Sus scrofa DNAH5, Dynein axonemal heavy chain 5 [A0A286ZQY1]

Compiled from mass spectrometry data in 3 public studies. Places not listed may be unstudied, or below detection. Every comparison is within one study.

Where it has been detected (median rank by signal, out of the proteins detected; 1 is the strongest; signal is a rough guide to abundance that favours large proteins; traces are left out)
- distal colon [#2000 of 3200 (1 study)]
- lung lower lobe [#2000 of 3200 (1 study)]
- endometrium [#3500 of 5100 (1 study)]